# Schizosaccharomyces pombe SPBP35G2.02 – PITH domain-containing protein P35G2.02 [Q9P7A1]

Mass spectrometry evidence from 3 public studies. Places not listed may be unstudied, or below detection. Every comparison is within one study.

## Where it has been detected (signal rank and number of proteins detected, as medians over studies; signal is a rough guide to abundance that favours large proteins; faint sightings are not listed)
• cultured cells | rank 1400 of 2300 (1 study)

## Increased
• phosphate-free medium for 8 h vs before starvation, in Schizosaccharomyces pombe whole-cell lysates: 1.6-fold
• phosphate-free medium for 12 h vs before starvation, in Schizosaccharomyces pombe whole-cell lysates: 1.9-fold
• phosphate-free medium for 24 h vs before starvation, in Schizosaccharomyces pombe whole-cell lysates: 2.1-fold
• phosphate starvation for 12 h vs phosphate-replete medium, in culture medium of Schizosaccharomyces pombe cells grown in defined synthetic medium for 12 h: 2.6-fold (n=3)